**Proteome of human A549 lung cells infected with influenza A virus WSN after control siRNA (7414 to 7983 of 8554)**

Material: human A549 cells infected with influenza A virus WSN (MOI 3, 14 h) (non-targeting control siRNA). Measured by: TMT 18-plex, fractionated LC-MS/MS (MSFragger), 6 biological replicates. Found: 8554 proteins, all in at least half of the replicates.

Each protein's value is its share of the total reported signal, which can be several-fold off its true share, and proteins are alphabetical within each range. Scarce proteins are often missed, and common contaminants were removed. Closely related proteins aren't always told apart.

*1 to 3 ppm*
gene,description
ABHD13,Protein ABHD13
ACOT11,Acyl-coenzyme A thioesterase 11
ACTMAP,Actin maturation protease
ACVR1,Activin receptor type-1
ADCK2,Uncharacterized aarF domain-containing protein kinase 2
AK5,Adenylate kinase isoenzyme 5
ALAD,Delta-aminolevulinic acid dehydratase
ALKBH4,Alpha-ketoglutarate-dependent dioxygenase alkB homolog 4
ALMS1,Centrosome-associated protein ALMS1
AMN1,Protein AMN1 homolog
ANK2,Ankyrin-2
ANKH,Mineralization regulator ANKH
ANKRD22,Ankyrin repeat domain-containing protein 22
ANKRD39,Ankyrin repeat domain-containing protein 39
ANKS4B,Ankyrin repeat and SAM domain-containing protein 4B
ANO8,Anoctamin-8
ANTKMT,Adenine nucleotide translocase lysine N-methyltransferase
ARHGEF10L,Rho guanine nucleotide exchange factor 10-like protein
ARHGEF17,Rho guanine nucleotide exchange factor 17
ASXL1,Polycomb group protein ASXL1
ATP9B,Probable phospholipid-transporting ATPase IIB
ATXN7L3B,Ataxin-7-like protein 3B
B3GALNT2,"UDP-GalNAc:beta-1,3-N-acetylgalactosaminyltransferase 2"
BAAT,Bile acid-CoA:amino acid N-acyltransferase
BARD1,BRCA1-associated RING domain protein 1
BBS7,BBSome complex member BBS7
BLOC1S4,Biogenesis of lysosome-related organelles complex 1 subunit 4
BOD1,Biorientation of chromosomes in cell division protein 1
BRAF,Serine/threonine-protein kinase B-raf
BRSK2,Serine/threonine-protein kinase BRSK2
BTD,Biotinidase
C15orf39,Uncharacterized protein C15orf39
C9orf72,Guanine nucleotide exchange factor C9orf72
CA13,Carbonic anhydrase 13
CAMK1,Calcium/calmodulin-dependent protein kinase type 1
CASP10,Caspase-10
CCDC106,Coiled-coil domain-containing protein 106
CCDC71,Coiled-coil domain-containing protein 71
CCDC82,Coiled-coil domain-containing protein 82
CD82,CD82 antigen
CDC26,Anaphase-promoting complex subunit CDC26
CDC42EP1,Cdc42 effector protein 1
CDH4,Cadherin-4
CDKL5,Cyclin-dependent kinase-like 5
CDKN1B,Cyclin-dependent kinase inhibitor 1B
CDS1,Phosphatidate cytidylyltransferase 1
CEACAM5,Cell adhesion molecule CEACAM5
CENPN,Centromere protein N
CENPX,Centromere protein X
CEP152,Centrosomal protein of 152 kDa
CEP83,Centrosomal protein of 83 kDa
CES3,Carboxylesterase 3
CHKA,Choline kinase alpha
CLDN3,Claudin-3
COA5,Cytochrome c oxidase assembly factor 5
COL4A1,Collagen alpha-1(IV) chain
COL5A1,Collagen alpha-1(V) chain
COMMD6,COMM domain-containing protein 6
CRIM1,Cysteine-rich motor neuron 1 protein
CSGALNACT2,Chondroitin sulfate N-acetylgalactosaminyltransferase 2
CTU1,Cytoplasmic tRNA 2-thiolation protein 1
CUEDC2,CUE domain-containing protein 2
CYP2U1,Cytochrome P450 2U1
CYP4F12,Cytochrome P450 4F12
CYP4F22,Ultra-long-chain fatty acid omega-hydroxylase
CYP4F3,Cytochrome P450 4F3
DCLRE1C,Protein artemis
DET1,DET1 homolog
DNAJB5,DnaJ homolog subfamily B member 5
DNLZ,DNL-type zinc finger protein
DNMT3B,DNA (cytosine-5)-methyltransferase 3B
DOCK8,Dedicator of cytokinesis protein 8
DOLK,Dolichol kinase
DPP4,Dipeptidyl peptidase 4
DUSP22,Dual specificity protein phosphatase 22
DVL1,Segment polarity protein dishevelled homolog DVL-1
DYNLT3,Dynein light chain Tctex-type 3
EAF1,ELL-associated factor 1
EEIG1,Early estrogen-induced gene 1 protein
EIF1AD,Probable RNA-binding protein EIF1AD
EIF1AY,"Eukaryotic translation initiation factor 1A, Y-chromosomal"
EIF5AL1,Eukaryotic translation initiation factor 5A-1-like
ELFN2,Protein phosphatase 1 regulatory subunit 29
ELOVL2,Very long chain fatty acid elongase 2
ENTPD4,Ectonucleoside triphosphate diphosphohydrolase 4
EOLA1,Protein EOLA1
EVL,Ena/VASP-like protein
EYA3,Protein phosphatase EYA3
EZH1,Histone-lysine N-methyltransferase EZH1
F2RL1,Proteinase-activated receptor 2
FAAP100,Fanconi anemia core complex-associated protein 100
FAM168A,Protein FAM168A
FAM219A,Protein FAM219A
FANCF,Fanconi anemia group F protein
FASTK,Fas-activated serine/threonine kinase
FBXO2,F-box only protein 2
FBXO3,F-box only protein 3
FBXO4,F-box only protein 4
FBXO7,F-box only protein 7
FDX2,"Ferredoxin-2, mitochondrial"
FER,Tyrosine-protein kinase Fer
FERRY3,Ferry endosomal RAB5 effector complex subunit 3
FEZ2,Fasciculation and elongation protein zeta-2
FMNL3,Formin-like protein 3
FOXA1,Hepatocyte nuclear factor 3-alpha
FOXRED2,FAD-dependent oxidoreductase domain-containing protein 2
FPGS,"Folylpolyglutamate synthase, mitochondrial"
FRMD5,FERM domain-containing protein 5
GAL3ST1,Galactosylceramide sulfotransferase
GATAD1,GATA zinc finger domain-containing protein 1
GEN1,Flap endonuclease GEN homolog 1
GGA2,ADP-ribosylation factor-binding protein GGA2
GMNN,Geminin
GPR89A,Golgi pH regulator A
GSTM2,Glutathione S-transferase Mu 2
HABP2,Factor VII-activating protease
HASPIN,Serine/threonine-protein kinase haspin
HERPUD2,Homocysteine-responsive endoplasmic reticulum-resident ubiquitin-like domain member 2 protein
HMGXB3,HMG domain-containing protein 3
HSPA6,Heat shock 70 kDa protein 6
HYCC2,Hyccin 2
IDS,Iduronate 2-sulfatase
IFIT2,Interferon-induced protein with tetratricopeptide repeats 2
IFT20,Intraflagellar transport protein 20 homolog
IFT46,Intraflagellar transport protein 46 homolog
IGFBP1,Insulin-like growth factor-binding protein 1
IL1RAP,Interleukin-1 receptor accessory protein
INO80B,INO80 complex subunit B
INO80C,INO80 complex subunit C
INPP5B,"Type II inositol 1,4,5-trisphosphate 5-phosphatase"
INSIG2,Insulin-induced gene 2 protein
IRAK2,Interleukin-1 receptor-associated kinase-like 2
IRF2,Interferon regulatory factor 2
ISG20,Interferon-stimulated gene 20 kDa protein
JMY,Junction-mediating and -regulatory protein
KCTD7,BTB/POZ domain-containing protein KCTD7
KDELR3,ER lumen protein-retaining receptor 3
KDM5B,Lysine-specific demethylase 5B
KDM6B,Lysine-specific demethylase 6B
KIAA0319,Dyslexia-associated protein KIAA0319
KLC3,Kinesin light chain 3
KLHL15,Kelch-like protein 15
KLHL20,Kelch-like protein 20
KPTN,KICSTOR complex protein kaptin
LCOR,Ligand-dependent corepressor
LDB1,LIM domain-binding protein 1
LHFPL2,LHFPL tetraspan subfamily member 2 protein
LHPP,Phospholysine phosphohistidine inorganic pyrophosphate phosphatase
LIN52,Protein lin-52 homolog
LIPT1,"Lipoyl amidotransferase LIPT1, mitochondrial"
LRP4,Low-density lipoprotein receptor-related protein 4
LRRC28,Leucine-rich repeat-containing protein 28
LSM1,U6 snRNA-associated Sm-like protein LSm1
LYSMD1,LysM and putative peptidoglycan-binding domain-containing protein 1
LYSMD4,LysM and putative peptidoglycan-binding domain-containing protein 4
MAD2L2,Mitotic spindle assembly checkpoint protein MAD2B
MAFF,Transcription factor MafF
MAML3,Mastermind-like protein 3
MAP3K1,Mitogen-activated protein kinase kinase kinase 1
MAP3K11,Mitogen-activated protein kinase kinase kinase 11
MAP3K21,Mitogen-activated protein kinase kinase kinase 21
MAPK10,Mitogen-activated protein kinase 10
MARCHF6,E3 ubiquitin-protein ligase MARCHF6
MBTD1,MBT domain-containing protein 1
MED28,Mediator of RNA polymerase II transcription subunit 28
MEF2A,Myocyte-specific enhancer factor 2A
MEST,Mesoderm-specific transcript homolog protein
MFSD8,Major facilitator superfamily domain-containing protein 8
MGAT5B,"Alpha-1,6-mannosylglycoprotein 6-beta-N-acetylglucosaminyltransferase B"
MILR1,Allergin-1
MLH3,DNA mismatch repair protein Mlh3
MMP15,Matrix metalloproteinase-15
MSL2,E3 ubiquitin-protein ligase MSL2
MTHFR,Methylenetetrahydrofolate reductase (NADPH)
MYRF,Myelin regulatory factor
MZT2A,Mitotic-spindle organizing protein 2A
NAA38,"N-alpha-acetyltransferase 38, NatC auxiliary subunit"
NAB1,NGFI-A-binding protein 1
NAIF1,Nuclear apoptosis-inducing factor 1
NAPRT,Nicotinate phosphoribosyltransferase
NAV2,Neuron navigator 2
NDUFAF6,"NADH dehydrogenase (ubiquinone) complex I, assembly factor 6"
NFATC3,"Nuclear factor of activated T-cells, cytoplasmic 3"
NHSL1,NHS-like protein 1
NINJ1,Ninjurin-1
NIPA1,Magnesium transporter NIPA1
NKAPD1,Uncharacterized protein NKAPD1
NOMO3,BOS complex subunit NOMO3
NSUN3,"tRNA (cytosine(34)-C(5))-methyltransferase, mitochondrial"
NUDT4,Diphosphoinositol polyphosphate phosphohydrolase 2
ODAD4,Outer dynein arm-docking complex subunit 4
OGFOD2,2-oxoglutarate and iron-dependent oxygenase domain-containing protein 2
ORMDL3,ORM1-like protein 3
PAAT,ATPase PAAT
PABIR1,PPP2R1A-PPP2R2A-interacting phosphatase regulator 1
PACS2,Phosphofurin acidic cluster sorting protein 2
PAIP2,Polyadenylate-binding protein-interacting protein 2
PAN3,PAN2-PAN3 deadenylation complex subunit PAN3
PAPPA,Pappalysin-1
PARD3B,Partitioning defective 3 homolog B
PCDH9,Protocadherin-9
PCGF3,Polycomb group RING finger protein 3
PCGF5,Polycomb group RING finger protein 5
PDCD2,Programmed cell death protein 2
PDSS1,All trans-polyprenyl-diphosphate synthase PDSS1
PGAP2,Acyltransferase PGAP2
PGBD3,PiggyBac transposable element-derived protein 3
PHF1,PHD finger protein 1
PHLPP2,PH domain leucine-rich repeat-containing protein phosphatase 2
PITPNM2,Membrane-associated phosphatidylinositol transfer protein 2
PKLR,Pyruvate kinase PKLR
PLCL2,Inactive phospholipase C-like protein 2
PLCXD3,PI-PLC X domain-containing protein 3
POLE4,DNA polymerase epsilon subunit 4
POLK,DNA polymerase kappa
POMGNT2,"Protein O-linked-mannose beta-1,4-N-acetylglucosaminyltransferase 2"
POP5,Ribonuclease P/MRP protein subunit POP5
POSTN,Periostin
PPM1L,Protein phosphatase 1L
PPP1R16A,Protein phosphatase 1 regulatory subunit 16A
PPP1R3F,Protein phosphatase 1 regulatory subunit 3F
PPT2,Lysosomal thioesterase PPT2
PRADC1,Protease-associated domain-containing protein 1
PRDM11,PR domain-containing protein 11
PRODH,"Proline dehydrogenase 1, mitochondrial"
PRPH,Peripherin
PRR14,Proline-rich protein 14
PRR14L,Protein PRR14L
RAD51D,DNA repair protein RAD51 homolog 4
RBM23,Probable RNA-binding protein 23
RFFL,E3 ubiquitin-protein ligase rififylin
RFXANK,DNA-binding protein RFXANK
RGL2,Ral guanine nucleotide dissociation stimulator-like 2
RIN2,Ras and Rab interactor 2
RNF167,E3 ubiquitin-protein ligase RNF167
RNF34,E3 ubiquitin-protein ligase RNF34
ROGDI,Protein rogdi homolog
RPAIN,RPA-interacting protein
RPGRIP1L,Protein fantom
RUNDC1,RUN domain-containing protein 1
RWDD2B,RWD domain-containing protein 2B
S1PR3,Sphingosine 1-phosphate receptor 3
SAC3D1,SAC3 domain-containing protein 1
SC5D,Lathosterol oxidase
SCOC,Short coiled-coil protein
SEC14L6,SEC14-like protein 6
SEC61G,Protein transport protein Sec61 subunit gamma
SELENON,Selenoprotein N
SEMA3C,Semaphorin-3C
SENP2,Sentrin-specific protease 2
SERPINI1,Neuroserpin
SFMBT1,Scm-like with four MBT domains protein 1
SGF29,SAGA-associated factor 29
SH2D3A,SH2 domain-containing protein 3A
SHQ1,Protein SHQ1 homolog
SIRT7,NAD-dependent protein deacetylase sirtuin-7
SKIL,Ski-like protein
SLC29A2,Equilibrative nucleoside transporter 2
SLC43A1,Large neutral amino acids transporter small subunit 3
SLC4A11,Solute carrier family 4 member 11
SLC7A6OS,Probable RNA polymerase II nuclear localization protein SLC7A6OS
SMAP2,Stromal membrane-associated protein 2
SMPDL3A,Cyclic GMP-AMP phosphodiesterase SMPDL3A
SNCA,Alpha-synuclein
SNX11,Sorting nexin-11
SREK1IP1,Protein SREK1IP1
SRSF12,Serine/arginine-rich splicing factor 12
SSNA1,Microtubule nucleation factor SSNA1
ST3GAL2,"CMP-N-acetylneuraminate-beta-galactosamide-alpha-2,3-sialyltransferase 2"
STK38L,Serine/threonine-protein kinase 38-like
STYX,Serine/threonine/tyrosine-interacting protein
SUFU,Suppressor of fused homolog
SZT2,KICSTOR complex protein SZT2
TADA1,Transcriptional adapter 1
TAF11,Transcription initiation factor TFIID subunit 11
TAGLN,Transgelin
TBC1D14,TBC1 domain family member 14
TBC1D19,TBC1 domain family member 19
TBC1D22B,TBC1 domain family member 22B
TBC1D8B,TBC1 domain family member 8B
TBPL1,TATA box-binding protein-like 1
TCF7L2,Transcription factor 7-like 2
TFPI2,Tissue factor pathway inhibitor 2
TGIF1,Homeobox protein TGIF1
TICRR,Treslin
TLE5,TLE family member 5
TM2D1,TM2 domain-containing protein 1
TMBIM6,Bax inhibitor 1
TMEM143,Transmembrane protein 143
TMEM175,Endosomal/lysosomal proton channel TMEM175
TMEM184C,Transmembrane protein 184C
TMEM35B,Transmembrane protein 35B
TMEM92,Transmembrane protein 92
TNIK,TRAF2 and NCK-interacting protein kinase
TNKS2,Poly [ADP-ribose] polymerase tankyrase-2
TOP1MT,"DNA topoisomerase I, mitochondrial"
TPGS1,Tubulin polyglutamylase complex subunit 1
TRAF1,TNF receptor-associated factor 1
TRAM2,Translocating chain-associated membrane protein 2
TRIM44,Tripartite motif-containing protein 44
TRIM9,E3 ubiquitin-protein ligase TRIM9
TRPA1,Transient receptor potential cation channel subfamily A member 1
TSPAN13,Tetraspanin-13
TTC39C,Tetratricopeptide repeat protein 39C
TUBB1,Tubulin beta-1 chain
TUBB2B,Tubulin beta-2B chain
TXNRD3,Thioredoxin reductase 3
UBB,Polyubiquitin-B
UBE2C,Ubiquitin-conjugating enzyme E2 C
UBE3B,Ubiquitin-protein ligase E3B
UBXN2A,UBX domain-containing protein 2A
USH1C,Harmonin
USPL1,SUMO-specific isopeptidase USPL1
WDR25,WD repeat-containing protein 25
WDR54,WD repeat-containing protein 54
WWC2,Protein WWC2
YPEL5,Protein yippee-like 5
YY1AP1,YY1-associated protein 1
ZBED5,Zinc finger BED domain-containing protein 5
ZBTB2,Zinc finger and BTB domain-containing protein 2
ZBTB43,Zinc finger and BTB domain-containing protein 43
ZBTB5,Zinc finger and BTB domain-containing protein 5
ZDHHC23,Palmitoyltransferase ZDHHC23
ZER1,Protein zer-1 homolog
ZFAT,Zinc finger protein ZFAT
ZFYVE9,Zinc finger FYVE domain-containing protein 9
ZKSCAN2,Zinc finger protein with KRAB and SCAN domains 2
ZMAT3,Zinc finger matrin-type protein 3
ZNF428,Zinc finger protein 428
ZNF446,Zinc finger protein 446
ZNF722,Zinc finger protein 722
ZNF827,Zinc finger protein 827
ZSCAN31,Zinc finger and SCAN domain-containing protein 31
ZSWIM9,Uncharacterized protein ZSWIM9
ZZZ3,ZZ-type zinc finger-containing protein 3

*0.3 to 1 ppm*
gene,protein
AASDH,Beta-alanine-activating enzyme
ABCB1,ATP-dependent translocase ABCB1
ABHD2,Monoacylglycerol lipase ABHD2
ABTB2,Ankyrin repeat and BTB/POZ domain-containing protein 2
ACBD4,Acyl-CoA-binding domain-containing protein 4
ACCS,1-aminocyclopropane-1-carboxylate synthase-like protein 1
ACOX2,Peroxisomal acyl-coenzyme A oxidase 2
ACTN2,Alpha-actinin-2
AKAP7,A-kinase anchor protein 7 isoform gamma
ALG12,"Dol-P-Man:Man(7)GlcNAc(2)-PP-Dol alpha-1,6-mannosyltransferase"
ALS2CL,ALS2 C-terminal-like protein
AP3S2,AP-3 complex subunit sigma-2
AP5B1,AP-5 complex subunit beta-1
APLF,Aprataxin and PNK-like factor
APLP2,Amyloid beta precursor like protein 2
ARHGAP23,Rho GTPase-activating protein 23
ARHGAP32,Rho GTPase-activating protein 32
ARMC5,Armadillo repeat-containing protein 5
ARMCX5,Armadillo repeat-containing X-linked protein 5
ARVCF,Splicing regulator ARVCF
ASPHD1,Aspartate beta-hydroxylase domain-containing protein 1
ATG14,Beclin 1-associated autophagy-related key regulator
ATN1,Atrophin-1
AZI2,5-azacytidine-induced protein 2
B3GALT5,"Beta-1,3-galactosyltransferase 5"
BBS4,BBSome complex member BBS4
BCHE,Cholinesterase
BCL7A,B-cell CLL/lymphoma 7 protein family member A
BDP1,Transcription factor TFIIIB component B'' homolog
BRI3,Membrane protein BRI3
BTBD9,BTB/POZ domain-containing protein 9
BUB1,Mitotic checkpoint serine/threonine-protein kinase BUB1
C12orf57,Protein C10
C14orf119,Uncharacterized protein C14orf119
C1orf122,Uncharacterized protein C1orf122
C6orf89,Bombesin receptor-activated protein C6orf89
CA5B,"Carbonic anhydrase 5B, mitochondrial"
CACNA2D2,Voltage-dependent calcium channel subunit alpha-2/delta-2
CADM4,Cell adhesion molecule 4
CASP2,Caspase-2
CCDC144CP,Putative coiled-coil domain-containing protein 144C
CCDC80,Coiled-coil domain-containing protein 80
CDKN1A,Cyclin-dependent kinase inhibitor 1
CDKN2C,Cyclin-dependent kinase 4 inhibitor C
CEP68,Centrosomal protein of 68 kDa
CEP72,Centrosomal protein of 72 kDa
CERCAM,Inactive glycosyltransferase 25 family member 3
CHPF,Chondroitin sulfate synthase 2
CNTRL,Centriolin
COCH,Cochlin
CRADD,Death domain-containing protein CRADD
CRYAB,Alpha-crystallin B chain
CSNK1G2,Casein kinase I isoform gamma-2
CSRNP1,Cysteine/serine-rich nuclear protein 1
CXCL5,C-X-C motif chemokine 5
CYP7B1,Cytochrome P450 7B1
DAGLA,Diacylglycerol lipase-alpha
DCAF16,DDB1- and CUL4-associated factor 16
DCAF4,DDB1- and CUL4-associated factor 4
DEAF1,Deformed epidermal autoregulatory factor 1 homolog
DMTF1,Cyclin-D-binding Myb-like transcription factor 1
DNAJB9,DnaJ homolog subfamily B member 9
EFHD1,EF-hand domain-containing protein D1
EFNB1,Ephrin-B1
ELAC1,Zinc phosphodiesterase ELAC protein 1
ENTR1,Endosome-associated-trafficking regulator 1
FAM135A,Protein FAM135A
FAM171B,Protein FAM171B
FAM229A,Protein FAM229A
FAM89A,Protein FAM89A
FAN1,Fanconi-associated nuclease 1
FANCE,Fanconi anemia group E protein
FBXW7,F-box/WD repeat-containing protein 7
FCGRT,IgG receptor FcRn large subunit p51
FHIT,Bis(5'-adenosyl)-triphosphatase
FKTN,Ribitol-5-phosphate transferase FKTN
FLYWCH1,FLYWCH-type zinc finger-containing protein 1
FOSB,Protein FosB
FOXF2,Forkhead box protein F2
FOXJ3,Forkhead box protein J3
FZR1,Fizzy-related protein homolog
GBP2,Guanylate-binding protein 2
GGPS1,Geranylgeranyl pyrophosphate synthase
GLB1L2,Beta-galactosidase-1-like protein 2
GLIS3,Zinc finger protein GLIS3
GNPTG,N-acetylglucosamine-1-phosphotransferase subunit gamma
GPBP1,Vasculin
GPN2,GPN-loop GTPase 2
GPRASP2,G-protein coupled receptor-associated sorting protein 2
GRIP1,Glutamate receptor-interacting protein 1
HECW2,E3 ubiquitin-protein ligase HECW2
HIC2,Hypermethylated in cancer 2 protein
IKZF5,Zinc finger protein Pegasus
IRF9,Interferon regulatory factor 9
ITPRIPL2,"Inositol 1,4,5-trisphosphate receptor-interacting protein-like 2"
KLHL9,Kelch-like protein 9
KMT5C,Histone-lysine N-methyltransferase KMT5C
KRCC1,Lysine-rich coiled-coil protein 1
LONRF2,LON peptidase N-terminal domain and RING finger protein 2
LRP10,Low-density lipoprotein receptor-related protein 10
METTL18,Histidine protein methyltransferase 1 homolog
METTL21A,Protein N-lysine methyltransferase METTL21A
MEX3A,RNA-binding protein MEX3A
MINDY3,Ubiquitin carboxyl-terminal hydrolase MINDY-3
MISP3,Uncharacterized protein MISP3
MRNIP,MRN complex-interacting protein
MSANTD2,Myb/SANT-like DNA-binding domain-containing protein 2
MT2A,Metallothionein-2
MTSS2,Protein MTSS 2
NDRG2,Protein NDRG2
NEK1,Serine/threonine-protein kinase Nek1
NFIL3,Nuclear factor interleukin-3-regulated protein
NPR2,Atrial natriuretic peptide receptor 2
NRXN3,Neurexin-3
NUAK2,NUAK family SNF1-like kinase 2
OGFRL1,Opioid growth factor receptor-like protein 1
OXLD1,Oxidoreductase-like domain-containing protein 1
PABIR2,PABIR family member 2
PARD6A,Partitioning defective 6 homolog alpha
PASK,PAS domain-containing serine/threonine-protein kinase
PHETA1,Sesquipedalian-1
PLD6,Mitochondrial cardiolipin hydrolase
PLEK2,Pleckstrin-2
PLSCR3,Phospholipid scramblase 3
PRKAB2,5'-AMP-activated protein kinase subunit beta-2
PRKD3,Serine/threonine-protein kinase D3
PRR5,Proline-rich protein 5
PTPN21,Tyrosine-protein phosphatase non-receptor type 21
PTPRU,Receptor-type tyrosine-protein phosphatase U
PXYLP1,2-phosphoxylose phosphatase 1
QPCT,Glutaminyl-peptide cyclotransferase
RAB26,Ras-related protein Rab-26
RAB39A,Ras-related protein Rab-39A
RAD51C,DNA repair protein RAD51 homolog 3
RAP1GAP2,Rap1 GTPase-activating protein 2
RAP2A,Ras-related protein Rap-2a
RAPGEF1,Rap guanine nucleotide exchange factor 1
RBM20,RNA-binding protein 20
RBPMS2,RNA-binding protein with multiple splicing 2
RC3H2,Roquin-2
RECK,Reversion-inducing cysteine-rich protein with Kazal motifs
REV3L,DNA polymerase zeta catalytic subunit
RFLNB,Refilin-B
RFX3,Transcription factor RFX3
RGPD8,RANBP2-like and GRIP domain-containing protein 8
RHOD,Rho-related GTP-binding protein RhoD
RIPK4,Receptor-interacting serine/threonine-protein kinase 4
RIT1,GTP-binding protein Rit1
RNF135,E3 ubiquitin-protein ligase RNF135
RNF181,E3 ubiquitin-protein ligase RNF181
RUFY3,Protein RUFY3
RUNX1,Runt-related transcription factor 1
RYBP,RING1 and YY1-binding protein
SAMD11,Sterile alpha motif domain-containing protein 11
SAT2,Thialysine N-epsilon-acetyltransferase
SCARA5,Scavenger receptor class A member 5
SDHAF4,"Succinate dehydrogenase assembly factor 4, mitochondrial"
SERGEF,Secretion-regulating guanine nucleotide exchange factor
SESN2,Sestrin-2
SHROOM2,Protein Shroom2
SLC19A2,Thiamine transporter 1
SLC1A1,Excitatory amino acid transporter 3
SLC22A23,Solute carrier family 22 member 23
SLC22A5,Organic cation/carnitine transporter 2
SLC23A1,Solute carrier family 23 member 1
SLC2A13,Proton myo-inositol cotransporter
SLC35E2B,Solute carrier family 35 member E2B
SLC35G2,Solute carrier family 35 member G2
SLC41A2,Solute carrier family 41 member 2
SLC45A1,Proton-associated sugar transporter A
SLC46A1,Proton-coupled folate transporter
SLC51B,Organic solute transporter subunit beta
SMIM26,Small integral membrane protein 26
SMOC1,SPARC-related modular calcium-binding protein 1
SNX19,Sorting nexin-19
SP140L,Nuclear body protein SP140-like protein
SPRYD3,SPRY domain-containing protein 3
SPTBN4,"Spectrin beta chain, non-erythrocytic 4"
SRF,Serum response factor
SRSF8,Serine/arginine-rich splicing factor 8
SSBP4,Single-stranded DNA-binding protein 4
ST14,Suppressor of tumorigenicity 14 protein
SUGCT,Succinyl-CoA:glutarate CoA-transferase
SUPT3H,Transcription initiation protein SPT3 homolog
SVIP,Small VCP/p97-interacting protein
TAFAZZIN,Tafazzin
TBCCD1,TBCC domain-containing protein 1
TECPR2,Tectonin beta-propeller repeat-containing protein 2
THAP10,THAP domain-containing protein 10
THBD,Thrombomodulin
TJAP1,Tight junction-associated protein 1
TLCD1,TLC domain-containing protein 1
TM7SF3,Transmembrane 7 superfamily member 3
TMEM102,Transmembrane protein 102
TMEM219,Insulin-like growth factor-binding protein 3 receptor
TNS2,Tensin-2
TPCN2,Two pore channel protein 2
TRANK1,TPR and ankyrin repeat-containing protein 1
TRDMT1,tRNA (cytosine(38)-C(5))-methyltransferase
TSEN15,tRNA-splicing endonuclease subunit Sen15
TTL,Tubulin--tyrosine ligase
TTMP,TPA-induced transmembrane protein
TUSC2,Tumor suppressor candidate 2
TXNL4B,Thioredoxin-like protein 4B
UGT1A1,UDP-glucuronosyltransferase 1A1
UPRT,Uracil phosphoribosyltransferase homolog
USB1,U6 snRNA phosphodiesterase 1
USP35,Ubiquitin carboxyl-terminal hydrolase 35
VHL,von Hippel-Lindau disease tumor suppressor
VSIR,V-type immunoglobulin domain-containing suppressor of T-cell activation
WEE1,Wee1-like protein kinase
WNT7B,Protein Wnt-7b
WRAP73,WD repeat-containing protein WRAP73
XRCC3,DNA repair protein XRCC3
YAF2,YY1-associated factor 2
ZBTB10,Zinc finger and BTB domain-containing protein 10
ZBTB37,Zinc finger and BTB domain-containing protein 37
ZBTB39,Zinc finger and BTB domain-containing protein 39
ZBTB41,Zinc finger and BTB domain-containing protein 41
ZCCHC24,Zinc finger CCHC domain-containing protein 24
ZDHHC2,Palmitoyltransferase ZDHHC2
ZDHHC21,Palmitoyltransferase ZDHHC21
ZFAND6,AN1-type zinc finger protein 6
ZFP90,Zinc finger protein 90 homolog
ZNF131,Zinc finger protein 131
ZNF134,Zinc finger protein 134
ZNF267,Zinc finger protein 267
ZNF433,Zinc finger protein 433
ZNF516,Zinc finger protein 516
ZNF536,Zinc finger protein 536
ZNF608,Zinc finger protein 608
ZNF623,Zinc finger protein 623
ZNF670,Zinc finger protein 670
ZNF865,Zinc finger protein 865
ZNF883,Zinc finger protein 883